# NADH:ubiquinone oxidoreductase complex assembly factor 2 (Ndufaf2), Rattus norvegicus

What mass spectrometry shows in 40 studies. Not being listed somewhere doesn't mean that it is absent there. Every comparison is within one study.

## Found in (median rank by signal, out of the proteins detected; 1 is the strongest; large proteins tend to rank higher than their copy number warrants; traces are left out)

  spinal cord [rank 910 of 6700 (2 studies, 820 to 990)]
  kidney tubules [rank 1000 of 5900 (1 study)]
  glomerulus [rank 1300 of 6200 (1 study)]
  heart [rank 1600 of 4400 (7 studies, 950 to 2100)]
  heart left ventricle [rank 1400 of 3300 (4 studies, 1100 to 1600)]
  R28 cells [rank 1700 of 4200 (1 study)]
  liver [rank 1900 of 4600 (3 studies, 1900 to 2200)]
  atrial cardiomyocytes [rank 1900 of 4400 (1 study)]
  cultured neuronal cells [rank 2500 of 6300 (1 study)]
  cerebellar white matter [rank 2200 of 4900 (1 study)]
  spermatocytes [rank 2200 of 4300 (1 study)]
  nucleus accumbens [rank 2600 of 5900 (2 studies, 2400 to 2800)]
  kidney [rank 2900 of 7300 (3 studies, 2100 to 3500)]
  cardiomyocytes [rank 2200 of 4000 (1 study)]
  cerebellum molecular layer [rank 2600 of 5100 (1 study)]
  hippocampus [rank 3300 of 6800 (4 studies, 2700 to 3600)]
  heart primordium [rank 3400 of 7200 (1 study)]
  frontal cortex [rank 3100 of 5800 (2 studies, 2900 to 3200)]
  trigeminal ganglion [rank 2800 of 4800 (1 study)]
  primitive heart tube [rank 3500 of 7100 (1 study)]
  spermatids [rank 2700 of 4200 (1 study)]
  submandibular gland [rank 3000 of 4700 (1 study)]
  neurointermediate lobe of pituitary [rank 4200 of 7400 (2 studies, 4100 to 4300)]
  bone marrow mesenchymal stromal cells [rank 4600 of 7300 (1 study)]
  INS-1E cells [rank 6300 of 10000 (1 study)]

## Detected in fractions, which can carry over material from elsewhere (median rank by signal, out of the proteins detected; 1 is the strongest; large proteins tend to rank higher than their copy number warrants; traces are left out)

  L6 myoblasts, membranes [rank 1700 of 6200 (1 study)]
  frontal cortex, synaptosomes [rank 2000 of 6700 (1 study)]

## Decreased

  angiotumoroids of primary rat breast tumor cells co-cultured with adipose-derived microvascular fragments in low-attachment culture vs spheroids of rat adipose-derived microvascular fragments grown in low-attachment culture | angiotumoroid (tumor cells plus microvascular fragments) vs microvascular fragment spheroid | 2× (n=4)

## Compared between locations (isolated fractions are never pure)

  Rattus norvegicus INS-1E cells | membrane fraction vs total lysate | 1.6× higher (n=3)